Homo sapiens Leucine-rich repeat-containing protein 24 (LRRC24) [Q50LG9]

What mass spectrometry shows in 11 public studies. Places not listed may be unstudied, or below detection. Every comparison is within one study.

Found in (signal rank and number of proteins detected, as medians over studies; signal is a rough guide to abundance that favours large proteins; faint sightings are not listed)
- SW1463 cells; rank 3700 of 8600 (1 study)
- MIA PaCa-2 cells; rank 4300 of 8600 (1 study)
- D283 Med cells; rank 5900 of 9600 (1 study)
- NCI-H660 cells; rank 5900 of 9500 (1 study)
- COR-L24 cells; rank 5800 of 8500 (1 study)
- iPSC-derived dopaminergic neurons; rank 6000 of 8800 (1 study)

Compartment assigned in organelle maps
- plasma membrane; iNeurons

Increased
- day 1 vs day 0 of neuronal differentiation, in H9 human embryonic stem cells differentiating into induced neurons by NGN2 induction: 1.7-fold (n=2)
- day 2 vs day 0 of neuronal differentiation, in H9 human embryonic stem cells differentiating into induced neurons by NGN2 induction: 2.1-fold (n=2)
- day 4 vs day 0 of neuronal differentiation, in H9 human embryonic stem cells differentiating into induced neurons by NGN2 induction: 3.9-fold (n=2)
- day 6 vs day 0 of neuronal differentiation, in H9 human embryonic stem cells differentiating into induced neurons by NGN2 induction: 8.1-fold (n=2); this study has 3 more such comparisons
- day 7 of neuronal induction vs undifferentiated iPSCs, in human iPSC-derived cells carrying doxycycline-inducible NGN2, cultured feeder-free: quantified only in Day 7 neurons (n=3)
- day 14 of neuronal induction vs undifferentiated iPSCs, in human iPSC-derived cells carrying doxycycline-inducible NGN2, cultured feeder-free: quantified only in Day 14 neurons (n=3)
- differentiation for 10 days vs undifferentiated, wild type, in human SH-SY5Y neuroblastoma cells: quantified only in WT differentiated 10 (n=3)

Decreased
- auxin-induced UPF1 depletion (18 h) vs DMSO, in human HCT116 cells with auxin-inducible degron-tagged UPF1: 1.8-fold (n=5)
- HSV-1 (MOI 1, 5 days) vs mock infection, in human iPSC-derived (KOLF2.1J) neurons differentiated for 21 days: 1.9-fold (n=3)